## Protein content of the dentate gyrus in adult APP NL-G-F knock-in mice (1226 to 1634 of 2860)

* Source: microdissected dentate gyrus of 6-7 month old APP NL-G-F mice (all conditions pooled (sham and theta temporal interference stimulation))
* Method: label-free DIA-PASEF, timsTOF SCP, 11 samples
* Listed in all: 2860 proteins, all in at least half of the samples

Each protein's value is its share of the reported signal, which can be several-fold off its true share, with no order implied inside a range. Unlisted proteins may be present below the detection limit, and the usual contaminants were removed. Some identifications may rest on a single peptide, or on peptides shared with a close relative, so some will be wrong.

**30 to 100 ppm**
* Abce1
* Acaa2
* Acad9
* Acat2
* Aco1
* Actr10
* Actr1b
* Acyp1
* Acyp2
* Adgrl3
* Adrm1
* Agap3
* Agrn
* Ak3
* Ak4
* Ak5
* Akr1b8
* Alcam
* Amdhd2
* Amy1
* Ank1
* Ap3d1
* Ap3m2
* Apex1
* Aplp1
* Appl1
* Arf5
* Arhgap32
* Arl6ip5
* Arl8b
* Arrb1
* Asphd2
* Ass1
* Atic
* Atp5mg
* Bag6
* Blvra
* Bola2
* Bphl
* Bpnt1
* Btbd17
* C1qbp
* Cacnb1
* Cacng8
* Calcoco1
* Calu
* Camsap2
* Capn2
* Capns1
* Carmil2
* Cars1
* Caskin1
* Cbr3
* Cbx3
* Ccar2
* Ccdc177
* Cd200
* Cd44
* Cdc42ep4
* Cdk5
* Cep170b
* Cfl2
* Chgb
* Cirbp
* Ckap4
* Cldn12
* Clip2
* Clpp
* Cnksr2
* Cnpy2
* Cntn2
* Col1a2
* Copa
* Copb2
* Cops7a
* Coro2b
* Cpne4
* Creld1
* Crkl
* Cryz
* Csnk2a2
* Ctnnd1
* Cul5
* Cyrib
* Dcc
* Dclk2
* Dcps
* Dctn1
* Ddx42
* Decr1
* Dgki
* Dkc1
* Dlgap4
* Dnaja2
* Dnajb1
* Dpep3
* Dtna
* Dync1i1
* Dync1li1
* Dynll2
* Echs1
* Eci1
* Edc4
* Eea1
* Eef1a2
* Eef1d
* Ehd3
* Eif1/Eif1b
* Eif2s1
* Eif2s3x
* Eif3a
* Eif3c
* Eif3f
* Eif4g1
* Eif4g3
* Eif5
* Eif5a
* Emc8
* Eml3
* Endod1
* Ephb3/Ephb2/Epha4/…
* Eppk1
* Eprs1
* Erlin2
* Etfa
* Exoc1
* Exoc4
* Faah
* FAM120A
* Farsa
* Farsb
* Fbxl16
* Fbxo41
* Fbxo6
* Fdxr
* Frrs1l
* G3bp1
* Gaa
* Gabbr1
* Gap43
* Gapvd1
* Gart
* Gcsh
* Gdap1
* Ggt7
* Gk
* Glrx3
* Gng7
* Gnl1
* GOLGA7B
* Gpr37l1
* Grm2
* Grm5
* H2ac20/Hist2h2aa1
* H2ac21
* Hadhb
* Hapln2
* Hcn2
* Hdac2
* Hdgf
* Hdgfl3
* Hexb
* Hgs
* Hibch
* Hnmt
* Hpcal4
* Hprt1
* Hsd17b10
* Hsd17b4
* Hsd17b8
* Huwe1
* Hyou1
* Iars2
* Ide
* Ilf3
* Kcna1
* Kgd4
* Kif21a
* Klc2
* L2hgdh
* Lap3
* Letm1
* Lgalsl
* Lonp1
* Luc7l2
* Lxn
* Ly6h
* Lypla1
* Lyrm4
* Macf1
* Madd
* Maoa
* Mapre1
* Mblac2
* Mcu
* Me3
* Mef2d
* Mfn2
* Mgll
* Mink1
* Mlec
* Mpst
* Mrpl38
* Mrps23
* Mrps26
* Mrps30
* Myo6
* Naca
* Nap1l4
* Naprt
* Naxd
* Nccrp1
* Ncln
* Ncs1
* Ndrg3
* Ndrg4
* Ndufa6
* Ndufa9
* Ndufs6
* Ndufs7
* Necab2
* Nectin1
* Nenf
* Nfib
* Nfs1
* Nhsl2
* Nid2
* Nipsnap2
* Nlgn2
* Nln
* Nomo1
* Nova2
* Nrp2
* Nrxn3
* Nsun4
* Nucb1
* Nudcd2
* Nup214
* Ogt
* Olfm1
* Oplah
* Pacsin2
* Pafah1b3
* Paics
* Pakap
* Pam
* Pcbd1
* Pdap1
* Pdcd6
* Pde1b
* Pde2a
* Pef1
* Pgbd5
* Pgrmc2
* Pi4ka
* Pip4k2a
* Pip5k1c
* Pithd1
* Plbd1
* Plxna1
* Plxnb1
* Pmm1
* Ppib
* Ppm1f
* Ppme1
* Ppp1cb
* Ppp1r12a
* Ppp2ca
* Ppp2r2a
* Ppt1
* Prep
* Prickle2
* Prkaca/Prkacb
* Prkar1b/Prkar1a
* Prox1
* Prps1
* Prps2/Prps1
* Prrt3
* Psd3
* Psmc1
* Psmc2
* Psmc5
* Psmc6
* Psmd1
* Psmd12
* Psmd13
* Psmd4
* Psmd5
* Psph
* Ptpra
* Pvalb
* Pycr3
* Rab33b
* Rab35
* Rab6b
* Ranbp1
* Rapgef4
* Rars1
* Rbbp4/Rbbp7
* Rbm39
* Rcc2
* Rdh14
* Rgs17
* Rgs7
* Rhot1
* Rims1
* Rnh1
* Rnpep
* RO60
* Robo2
* Rock2
* Rplp1
* Rpn1
* Rps17
* Rps6ka4
* Rufy3
* Ruvbl2
* S100a13
* Safb
* Scamp3
* Scn2b
* Scrg1
* Sdcbp
* Sec14l2
* Sec23a
* Sec31a
* Selenbp1
* Sema7a
* Septin2
* Septin4/Septin5
* Septin9
* Sez6l
* Shank1
* Six5/Six4
* Slc1a3
* Slc25a11
* Slc25a46
* Slc2a13
* Slc32a1
* Slc4a10
* Slc9a7
* Smap2
* Smarcc2
* Smpd3
* Snap29
* Snrpb/Snrpn
* Snrpd1
* Snrpd2
* Snrpf
* Snrpg
* Snx15
* Son
* Sorbs1
* Sort1
* Spag9/Mapk8ip3
* Sparcl1
* Specc1
* Src
* Srsf10
* Srsf6
* Ssr1
* St13
* Strap
* Strn
* Stx12
* Stxbp5
* Sub1
* Synrg
* Syt12
* Tbc1d24
* Tbcc
* Tbcd
* Tf
* Thsd7a
* Tia1/Tial1
* Timm13
* Timm29
* Tmed10
* Tmed9
* Tmod1/Tmod2
* Tnpo3
* Tom1
* Tomm34
* Tpm2
* Tpp1
* Tra2b
* Trappc1
* Trim2
* Trmt112
* Tsg101
* Tsn
* Ttc1
* Tubg1/Tubg2
* Txnrd1
* Ubqln4
* Ubxn6
* Uso1
* Usp14
* Usp7
* Vps11
* Vps26b
* Vps4a
* Vti1a
* Wasf3
* Wdr13
* Wdr47
* Wdr54
* Zfr
* Znf326